## AOC1 Diamine oxidase [copper-containing] in Sus scrofa

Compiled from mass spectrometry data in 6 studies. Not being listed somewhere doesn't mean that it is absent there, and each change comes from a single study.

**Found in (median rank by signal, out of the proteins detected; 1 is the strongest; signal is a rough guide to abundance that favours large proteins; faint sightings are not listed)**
• glomerulus; rank 67 of 1400 (1 study)
• jejunum; rank 160 of 3500 (1 study)
• ileum; rank 300 of 3300 (1 study)
• kidney; rank 350 of 3300 (1 study)
• duodenum; rank 430 of 3500 (1 study)
• jejunum; rank 300 of 1300 (1 study)
• small intestine submucosa; rank 460 of 1300 (1 study)
• cecum; rank 890 of 3500 (1 study)
• stomach pylorus; rank 860 of 3000 (1 study)
• distal colon; rank 940 of 3200 (1 study)
• stomach fundus; rank 1200 of 2400 (1 study)
• proximal colon; rank 1400 of 3500 (1 study)

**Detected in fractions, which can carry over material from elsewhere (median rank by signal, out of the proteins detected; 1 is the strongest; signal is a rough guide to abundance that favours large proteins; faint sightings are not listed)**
• kidney, cytosol; rank 290 of 1600 (1 study)

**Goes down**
• PEDV infection vs uninfected control, in jejunum of 7-day-old piglets: 6.1-fold (n=7)

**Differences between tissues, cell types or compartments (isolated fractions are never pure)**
• jejunum vs proximal colon, in gastrointestinal mucus of adult pig: 1.5-fold higher (n=3)